Title: Equus caballus RPSA, Small ribosomal subunit protein uS2

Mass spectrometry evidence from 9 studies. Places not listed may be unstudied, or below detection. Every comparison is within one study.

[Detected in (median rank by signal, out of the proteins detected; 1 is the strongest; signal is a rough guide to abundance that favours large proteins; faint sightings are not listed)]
- superficial digital flexor tendon — rank 170 of 4600 (1 study)
- common digital extensor tendon — rank 160 of 3800 (1 study)
- deep digital flexor tendon — rank 190 of 3900 (1 study)
- endometrium — rank 150 of 2000 (1 study)
- myofibroblasts — rank 220 of 3200 (1 study)
- articular cartilage — rank 230 of 3000 (1 study)
- right ventricle — rank 500 of 4600 (1 study)
- right atrium — rank 630 of 3900 (2 studies, 480 to 790)
- synovial fluid — rank 280 of 670 (1 study)
- left ventricle — rank 650 of 3600 (2 studies, 460 to 840)
- left atrium — rank 810 of 3100 (3 studies, 500 to 1500)

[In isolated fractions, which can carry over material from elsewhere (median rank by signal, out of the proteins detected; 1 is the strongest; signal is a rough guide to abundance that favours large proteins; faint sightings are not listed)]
- superficial digital flexor tendon, interfascicular matrix — rank 97 of 370 (1 study)